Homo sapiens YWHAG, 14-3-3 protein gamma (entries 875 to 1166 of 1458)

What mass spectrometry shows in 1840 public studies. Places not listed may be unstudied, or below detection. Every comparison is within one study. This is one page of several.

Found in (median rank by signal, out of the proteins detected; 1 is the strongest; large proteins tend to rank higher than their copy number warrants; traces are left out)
regulatory T cells  no. 830 of 3100 (1 study)
CD3+ T cells  no. 830 of 3100 (1 study)
metastatic tumor  no. 680 of 2100 (1 study)
COR-L24 cells  no. 1400 of 8500 (1 study)
chorionic villi  no. 510 of 1100 (2 studies, 370 to 650)
VM-Cub-1 cells  no. 740 of 2400 (1 study)
N/TERT-1 keratinocytes  no. 1300 of 6900 (1 study)
SU.86.86 cells  no. 1400 of 7900 (1 study)
vestibular schwannoma  no. 360 of 530 (1 study)
iris  no. 820 of 2800 (1 study)
placental villi (Homo sapiens with Zika virus)  no. 880 of 3200 (1 study)
osteosarcoma cells  no. 1300 of 7100 (1 study)
valve interstitial cells  no. 1400 of 7600 (1 study)
PEO1 cells  no. 1300 of 6300 (1 study)
cerebrospinal fluid  no. 510 of 1000 (13 studies, middle half 360 to 720)
adrenal medulla  no. 790 of 2400 (1 study)
myospheres  no. 810 of 2500 (1 study)
proximal tubular epithelial cells  no. 1300 of 6400 (1 study)
leukocytes  no. 490 of 880 (1 study)
Huh7 cells (Homo sapiens with MERS coronavirus)  no. 1400 of 6900 (1 study)
chorionic villus  no. 440 of 680 (1 study)
blood plasma  no. 540 of 1000 (3 studies, 390 to 620)
cultured breast cell line  no. 1500 of 6900 (1 study)
SUIT-2.028 cells  no. 740 of 1700 (1 study)
SW1710 cells  no. 920 of 2500 (1 study)
Huh7 cells (Homo sapiens with SARS coronavirus)  no. 1500 of 6500 (1 study)
urothelial tumor cells  no. 1100 of 3700 (1 study)
intervertebral disc  no. 680 of 1400 (1 study)
KYSE-270 cells  no. 1700 of 8300 (1 study)
diffuse intrinsic pontine glioma cells  no. 960 of 2600 (1 study)
saliva (microbial community with Homo sapiens)  no. 640 of 1100 (1 study)
NCH82 cells  no. 980 of 2600 (1 study)
CHP-212 cells  no. 850 of 1900 (1 study)
sural nerve  no. 590 of 920 (1 study)
tubulointerstitium  no. 710 of 1300 (1 study)
dental plaque (microbial community with Homo sapiens)  no. 980 of 2500 (1 study)
intracellular in epithelial cells (Pseudomonas aeruginosa with Homo sapiens)  no. 1300 of 4200 (1 study)
intervertebral disc (Homo sapiens with Mycobacterium tuberculosis)  no. 740 of 1400 (1 study)
craniopharyngioma  no. 1200 of 3600 (1 study)
RMG-1 cells  no. 1000 of 2500 (1 study)
gastric tumor stroma  no. 800 of 1500 (1 study)
CD4+CCR6+ T cells  no. 1400 of 5000 (1 study)
urine  no. 980 of 2200 (5 studies, 640 to 1600)
cervical squamous cell carcinoma cells  no. 1700 of 6300 (1 study)
ileal surface epithelium  no. 690 of 1100 (1 study)
ACH-3P cells  no. 1100 of 2600 (1 study)
gastric tumor tissue  no. 880 of 1500 (1 study)
gastric tumor tissue immune cells  no. 930 of 1600 (1 study)
1411H cells  no. 1100 of 2100 (1 study)
Burkitt lymphoma tumor  no. 1600 of 4900 (1 study)
fibroblasts (Homo sapiens with Human betaherpesvirus 5)  no. 2000 of 6900 (1 study)
HSC-6 cells  no. 1400 of 3200 (1 study)
CHLA-266 cells  no. 1300 of 2700 (1 study)
air-liquid interface bronchial epithelial cultures (Homo sapiens with Rhinovirus C)  no. 1100 of 1900 (1 study)
HBLAK cells  no. 1300 of 2400 (1 study)
urothelial tumoroids  no. 1600 of 3800 (1 study)
NCI-H292 cells  no. 1200 of 2000 (1 study)
low-grade serous ovarian cancer cells  no. 1600 of 3400 (1 study)
decidua  no. 1200 of 1900 (1 study)
RC-K8 cells  no. 2500 of 7800 (1 study)
MDA-MB-231-LM2 cells  no. 2200 of 5600 (1 study)
HFF cells infected with parasites (Toxoplasma gondii with Homo sapiens)  no. 1900 of 4000 (1 study)
OMM2.3 cells  no. 1900 of 3300 (1 study)

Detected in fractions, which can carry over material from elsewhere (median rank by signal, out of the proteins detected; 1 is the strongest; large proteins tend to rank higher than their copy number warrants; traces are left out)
iPSC-derived motor neurons, synaptosomes  no. 10 of 3300 (1 study)
NB-EBC1 cells, plasma membrane  no. 35 of 5000 (1 study)
3D bone model, culture medium  no. 34 of 2300 (1 study)
BxPC-3 cells, culture medium  no. 38 of 2600 (1 study)
pancreatic ductal adenocarcinoma cells, secretome  no. 50 of 3100 (1 study)
U937 cells, culture medium  no. 44 of 2100 (1 study)
MCF-7 cells, culture medium  no. 24 of 580 (1 study)
nasal epithelial cells, mucus  no. 64 of 4000 (1 study)
NGP cells, plasma membrane  no. 79 of 5500 (1 study)
parietal cortex, extracellular matrix  no. 26 of 590 (1 study)
iPSC-derived astrocytes, extracellular vesicles  no. 71 of 3600 (1 study)
bronchial epithelial cells, mucus  no. 75 of 4000 (1 study)
cerebral cortex, synaptosomes  no. 35 of 840 (1 study)
MIA PaCa-2 cells, culture medium  no. 62 of 2500 (3 studies, 56 to 220)
THP-1 cells, culture medium  no. 55 of 2000 (1 study)
N/TERT keratinocytes, culture medium  no. 34 of 740 (1 study)
MHCC97L cells, culture medium  no. 43 of 1100 (1 study)
frontal cortex, sarkosyl-insoluble fraction  no. 50 of 1400 (2 studies, 24 to 75)
HT-29 cells, extracellular vesicles  no. 64 of 2300 (1 study)
monocyte-derived macrophages, culture medium  no. 42 of 930 (1 study)
brain microvascular endothelial cells, culture medium  no. 58 of 1700 (1 study)
A549 cells, cytosol (Homo sapiens with Influenza A virus)  no. 22 of 240 (1 study)
cerebral cortex, insoluble fraction  no. 49 of 1200 (1 study)
H69AR cells, membranes  no. 41 of 830 (1 study)
K562 cells, lysosomal insoluble fraction  no. 87 of 3600 (1 study)
NBL-S cells, plasma membrane  no. 110 of 4800 (1 study)
iPSC-derived cardiomyocytes, culture medium  no. 63 of 1500 (1 study)
fetal cortex cerebroids, cellular CHAPS-soluble fraction  no. 84 of 2700 (1 study)
pancreatic stellate cells, culture medium  no. 75 of 2100 (1 study)
A549 cells, cytosol  no. 24 of 210 (1 study)
cerebral cortex, microvessels  no. 130 of 6100 (1 study)
MEG-01 cells, secretome  no. 83 of 2300 (1 study)
pancreatic cells, culture medium  no. 33 of 370 (1 study)
cerebral cortex, synaptoneurosomes  no. 130 of 5400 (1 study)
HT-29 cells, culture medium  no. 83 of 2200 (1 study)
brain white matter, myelin  no. 120 of 4600 (1 study)
LoVo cells, culture medium  no. 85 of 2100 (1 study)
NLF cells, plasma membrane  no. 120 of 4300 (1 study)
U937-derived macrophages, culture medium  no. 25 of 180 (1 study)
SK-N-BE(2)-C cells, plasma membrane  no. 130 of 4900 (1 study)
HBEC3-KT cells, culture medium  no. 41 of 460 (1 study)
pancreatic cancer cells, culture medium  no. 70 of 1300 (1 study)
iPSC-derived astrocytes, extracellular vesicles (Homo sapiens with JC polyomavirus)  no. 120 of 3600 (1 study)
IMR-5 cells, plasma membrane  no. 140 of 4500 (1 study)
circulating angiogenic cells, culture medium  no. 68 of 1100 (1 study)
seminal plasma, extracellular vesicles  no. 97 of 2200 (1 study)
Man-13 embryonic stem cells, culture medium  no. 99 of 2300 (1 study)
DiFi cells, supermeres  no. 70 of 1100 (2 studies, 42 to 97)
glioblastoma cells, culture medium  no. 100 of 2300 (2 studies, 81 to 120)
platelets, secretome  no. 92 of 1900 (1 study)
BJ fibroblasts, protein aggregates  no. 82 of 1500 (1 study)
apoptotic bodies, extracellular vesicles  no. 100 of 2200 (1 study)
hippocampus, lysis buffer extract  no. 140 of 4300 (1 study)
THP-1 macrophages, culture medium  no. 68 of 970 (3 studies, 18 to 80)
SW480 cells, culture medium  no. 130 of 3700 (2 studies, 120 to 150)
SH-SY5Y cells, plasma membrane  no. 150 of 4600 (1 study)
HL-60 cells, culture medium  no. 24 of 110 (1 study)
HepG2 cells, culture medium  no. 78 of 1100 (1 study)
pancreatic cancer stem cells, culture medium  no. 88 of 1400 (1 study)
tumoroids, culture medium  no. 65 of 760 (1 study)
MHCCLM3 cells, extracellular vesicles  no. 91 of 1500 (1 study)
MDA-MB-231 cells, membranes  no. 160 of 4300 (1 study)
brain, extracellular vesicles  no. 120 of 2400 (2 studies, 64 to 180)
spinal microtissues, culture medium  no. 70 of 830 (1 study)
MDA-MB-231 cells, cytosol  no. 160 of 4200 (1 study)
cerebral cortex, sarkosyl-insoluble fraction  no. 100 of 1800 (1 study)
HUVEC, culture medium  no. 140 of 3100 (1 study)
brain, sarkosyl-insoluble fraction  no. 130 of 2500 (1 study)
MDS-L cells, nucleus  no. 120 of 2400 (1 study)
Kelly cells, plasma membrane  no. 150 of 3400 (1 study)
HEK293F cells, cytoplasm  no. 190 of 5700 (1 study)
LoVo cells, extracellular vesicles  no. 120 of 2000 (1 study)
frontal cortex, extracellular matrix  no. 78 of 900 (1 study)
HCT116 cells, extracellular vesicles  no. 94 of 1200 (2 studies, 51 to 140)
neuroblastoma xenograft, plasma membrane  no. 180 of 4300 (1 study)
ARPE-19 cells, extracellular vesicles  no. 110 of 1700 (1 study)
endothelial cell-pericyte junctions, cell-cell junctions  no. 69 of 630 (1 study)
MDA-MB-231 cells, extracellular vesicles  no. 120 of 1800 (7 studies, 76 to 380)
SK-N-AS cells, plasma membrane  no. 180 of 4400 (1 study)
MCF10A cells, extracellular vesicles  no. 93 of 1000 (3 studies, 85 to 150)
SW480 cells, extracellular vesicles  no. 120 of 1600 (2 studies, 80 to 160)
COLO 205 cells, culture medium  no. 140 of 2200 (1 study)
vascular smooth muscle cells, extracellular vesicles  no. 180 of 3900 (1 study)
H1650 cells, culture medium  no. 80 of 730 (1 study)
NCCIT cells, membranes  no. 180 of 3400 (1 study)
myotubes, culture medium  no. 150 of 2500 (1 study)
frontal cortex, high-speed pellet  no. 100 of 1100 (1 study)
H3255 cells, culture medium  no. 89 of 840 (1 study)
MIA PaCa-2 cells, soluble fraction  no. 140 of 2000 (1 study)
foreskin fibroblasts, cytoplasm  no. 240 of 5900 (1 study)
A3.01 cells, extracellular vesicles  no. 87 of 770 (1 study)
prefrontal cortex, large extracellular vesicles  no. 100 of 1100 (1 study)
LS1034 cells, culture medium  no. 240 of 5700 (1 study)
retina, extracellular vesicles  no. 120 of 1300 (1 study)
HEK293T cells, microsomes  no. 260 of 6400 (1 study)
adipocytes, culture medium  no. 130 of 1600 (1 study)
MOLM-14 cells, extracellular vesicles  no. 180 of 2800 (1 study)
middle frontal gyrus, membranes  no. 140 of 1700 (1 study)
Expi293F cells, extracellular vesicles  no. 180 of 2900 (1 study)
DOK cells, migrasomes  no. 160 of 2300 (1 study)
LAPC-4 cells, extracellular vesicles  no. 250 of 5600 (1 study)
white matter, extracellular vesicles  no. 200 of 3500 (1 study)
HCT116 cells, culture medium  no. 170 of 2400 (2 studies, 160 to 170)
subventricular zone, extracellular matrix  no. 91 of 700 (1 study)
KM12L4a cells, culture medium  no. 180 of 2700 (1 study)
SH-SY5Y cells, extracellular neuromelanin-like granules  no. 150 of 1900 (1 study)
umbilical vein endothelial cells, mitochondria (Homo sapiens with Acinetobacter baumannii)  no. 180 of 2600 (1 study)
fibroblasts, cytosol  no. 270 of 6100 (1 study)
mesenchymal stromal cells, extracellular vesicles  no. 160 of 2200 (1 study)
H1975 cells, culture medium  no. 110 of 920 (2 studies, 81 to 130)
amniotic epithelial cells, culture medium  no. 110 of 890 (1 study)
MHCC97L cells, extracellular vesicles  no. 140 of 1500 (1 study)
NB-19 cells, culture medium  no. 98 of 750 (1 study)
prefrontal cortex, extracellular matrix  no. 67 of 350 (1 study)
fibroblasts, cytosol (Homo sapiens with Murine respirovirus)  no. 280 of 5900 (1 study)
retina, lysis buffer extract  no. 240 of 4400 (1 study)
mesenchymal stem cells, culture medium  no. 110 of 950 (1 study)
HCT116 cells, membranes  no. 220 of 3800 (1 study)
frontal cortex, aggregate-depleted supernatant  no. 140 of 1500 (1 study)
keratinocytes, culture medium  no. 140 of 1400 (2 studies, 130 to 140)
hippocampus, extracellular matrix  no. 84 of 500 (1 study)
bronchoalveolar lavage fluid, depleted of abundant proteins  no. 130 of 1200 (2 studies, 120 to 140)
cerebral organoids, extracellular vesicles  no. 130 of 1300 (1 study)
T cells, extracellular vesicles  no. 89 of 560 (1 study)
Kelly cells, culture medium  no. 100 of 690 (1 study)
IMR-90 cells, soluble fraction  no. 320 of 7100 (1 study)
angular gyrus, Sarkosyl-soluble fraction  no. 240 of 4000 (1 study)
HPDE cells, culture medium  no. 170 of 2000 (1 study)
brain, extracellular matrix  no. 140 of 1200 (1 study)
Huh7 cells, culture medium  no. 150 of 1400 (1 study)
placenta, culture medium  no. 75 of 360 (1 study)
A549 cells, early endosomes (Homo sapiens with Influenza A virus)  no. 340 of 7400 (1 study)
WI-26 fibroblasts, culture medium  no. 180 of 2000 (1 study)
trophectoderm stem cells, extracellular vesicles  no. 190 of 2300 (1 study)
PLB-985 cells, extracellular vesicles  no. 160 of 1500 (1 study)
COLO 205 cells, extracellular vesicles  no. 190 of 2100 (1 study)
KU812 cells, RNA-binding proteome  no. 150 of 1400 (1 study)
H1299 cells, extracellular vesicles  no. 100 of 640 (1 study)
Caco-2 cells, culture medium  no. 190 of 2100 (2 studies, 180 to 200)
A549 cells, culture medium  no. 220 of 2900 (2 studies, 120 to 330)
HS-5 cells, culture medium  no. 180 of 1900 (1 study)
substantia nigra pars compacta, neuromelanin granules  no. 140 of 1200 (1 study)
HCC4011 cells, culture medium  no. 120 of 850 (1 study)
amniotic mesenchymal stem cells, culture medium  no. 130 of 970 (1 study)
HCC4006 cells, culture medium  no. 120 of 850 (1 study)
pancreatic cancer cell lines, culture medium  no. 230 of 2900 (2 studies, 150 to 320)
umbilical vein endothelial cells, mitochondria  no. 230 of 2900 (1 study)
PLB-985 cells, extracellular vesicles (Homo sapiens with Aspergillus fumigatus)  no. 170 of 1500 (1 study)
BEAS-2B cells, cytoplasm  no. 270 of 3800 (1 study)
adipose-derived mesenchymal stromal cells, culture medium  no. 130 of 880 (3 studies, 90 to 240)
hTERT-RPE1 cells, culture medium  no. 100 of 540 (1 study)
dermal fibroblasts, culture medium  no. 170 of 1500 (2 studies, 140 to 200)
A549 cells, late endosomes (Homo sapiens with Influenza A virus)  no. 380 of 7200 (1 study)
U2OS cells, mitochondria-enriched membranes  no. 280 of 3900 (1 study)
HepaRG cells, culture medium  no. 110 of 640 (1 study)
induced pluripotent stem cells, culture medium  no. 180 of 1600 (1 study)
Ewing sarcoma xenograft tumors, plasma membrane (Homo sapiens with Mus musculus)  no. 190 of 1800 (1 study)
virions (Human betaherpesvirus 5 with Homo sapiens)  no. 210 of 2300 (2 studies, 160 to 270)
A431 cells, culture medium  no. 150 of 1100 (1 study)
retina, RIPA buffer extract  no. 310 of 4600 (1 study)
fetal cortex cerebroids, soluble ECM fraction  no. 240 of 2800 (1 study)
platelets, extracellular vesicles  no. 110 of 570 (2 studies, 82 to 140)
breast cancer cell lines, culture medium  no. 180 of 1500 (1 study)
lung, soluble fraction  no. 220 of 2300 (1 study)
SK-MEL-147 cells, extracellular vesicles  no. 100 of 500 (1 study)
HD-MB03 cells, nucleus  no. 220 of 2200 (1 study)
NCI-H2081 cells, culture medium  no. 180 of 1400 (1 study)
MCF-7 cells, extracellular vesicles  no. 220 of 2100 (3 studies, 180 to 480)
K562 cells, mitochondria insoluble fraction  no. 240 of 2700 (1 study)
PC-3 cells, extracellular vesicles  no. 150 of 1000 (3 studies, 150 to 310)
pancreatic cancer cell lines, nucleus  no. 250 of 2800 (1 study)
HIPEC cells, extracellular vesicles  no. 230 of 2200 (1 study)
kidney organoids, cellular fraction  no. 310 of 4100 (1 study)
AsPC-1 cells, culture medium  no. 180 of 1300 (1 study)
prostate cancer cells, culture medium  no. 290 of 3600 (2 studies, 63 to 520)
substantia nigra, neuromelanin granules  no. 210 of 1800 (1 study)
PANC-1 cells, culture medium  no. 200 of 1600 (3 studies, 74 to 340)
K562 cells, lysosomes  no. 300 of 3700 (1 study)
naive pluripotent stem cells, chromatin  no. 370 of 5600 (1 study)
neuroblastoma tumoroids, culture medium  no. 170 of 1200 (1 study)
HNSCC cell lines, culture medium  no. 270 of 3000 (1 study)
H1703 cells, culture medium  no. 170 of 1100 (1 study)
amniotic fluid, extracellular vesicles  no. 320 of 4100 (2 studies, 240 to 400)
spinal cord, insoluble fraction  no. 130 of 690 (1 study)
RKO cells, culture medium  no. 240 of 2200 (1 study)
SH-SY5Y cells, cell surface  no. 250 of 2300 (1 study)
activated naive B cells, cytoplasm  no. 120 of 560 (1 study)
ASC52telo cells, extracellular vesicles  no. 320 of 3700 (1 study)
engineered vascular tissue, soluble extract  no. 470 of 8100 (1 study)
iPSC-derived cortical neurons, insoluble fraction  no. 300 of 3200 (1 study)
prefrontal cortex, extracellular vesicles  no. 150 of 820 (1 study)
kidney machine perfusate, depleted of abundant proteins  no. 130 of 600 (1 study)
HaCaT cells, culture medium  no. 180 of 1100 (3 studies, 130 to 280)
BLaER1 cells, chromatin  no. 370 of 4800 (1 study)
T128 cells, cell surface  no. 280 of 2800 (1 study)
HEK293 cells, culture medium  no. 240 of 1900 (2 studies, 210 to 260)
endometrial tumor, extracellular vesicles  no. 160 of 900 (1 study)
SK-OV-3 cells, extracellular vesicles  no. 180 of 1200 (1 study)
16HBE14o- cells, microvesicles (Homo sapiens with Mycobacteroides abscessus)  no. 370 of 4500 (1 study)
HEK293 cells, nucleoplasm  no. 350 of 4000 (1 study)
SW1573 cells, culture medium  no. 170 of 970 (1 study)
hippocampus, extracellular vesicles  no. 160 of 870 (1 study)
PANC-1 cells, extracellular vesicles  no. 280 of 2500 (1 study)
NCI-H358 cells in decellularized lung scaffold, extracellular matrix extract (Homo sapiens with Rattus norvegicus)  no. 310 of 3000 (1 study)
SUIT-2 cells, culture medium  no. 250 of 1900 (1 study)
HIPEC cells, extracellular vesicles (Homo sapiens with Human betaherpesvirus 5)  no. 270 of 2300 (1 study)
neutrophils, cytosol  no. 220 of 1500 (1 study)
fibroblasts, culture medium  no. 130 of 510 (2 studies, 120 to 150)
JEG-3 cells, extracellular vesicles (Homo sapiens with Zika virus)  no. 240 of 1600 (1 study)
C91/PL cells, virions (Homo sapiens with Human T-lymphotropic virus 1)  no. 270 of 2100 (1 study)
K562 cells, extracellular vesicles  no. 240 of 1700 (2 studies, 180 to 310)
hippocampus, RIPA buffer extract  no. 380 of 4200 (1 study)
liver, RIPA-soluble fraction  no. 280 of 2200 (1 study)
16HBE14o- cells, extracellular vesicles  no. 200 of 1200 (1 study)
ascites, extracellular vesicles  no. 240 of 1600 (2 studies, 230 to 250)
urine, extracellular vesicles  no. 250 of 1700 (7 studies, 55 to 780)
KE-37 cells, centrosomes  no. 330 of 3000 (1 study)
HBEC34-KT cells, culture medium  no. 230 of 1400 (1 study)
K562 cells, NP-40-soluble fraction  no. 450 of 5400 (1 study)
liver, mitochondria  no. 140 of 520 (1 study)
AC16 cells, extracellular vesicles  no. 280 of 2000 (1 study)
bone marrow mesenchymal stem cells, culture medium  no. 180 of 870 (1 study)
caudate nucleus, extracellular vesicles  no. 180 of 840 (1 study)
cingulate gyrus, sarkosyl-insoluble fraction  no. 210 of 1100 (1 study)
MDA-MB-231 cells, mitochondria  no. 290 of 2100 (1 study)
MDA-MB-231 cells, nucleus  no. 440 of 4600 (1 study)
regulatory T cells, extracellular vesicles  no. 190 of 840 (1 study)
lung cancer cell lines, culture medium  no. 420 of 4100 (1 study)
cardiac progenitor cells, extracellular vesicles  no. 200 of 960 (2 studies, 190 to 210)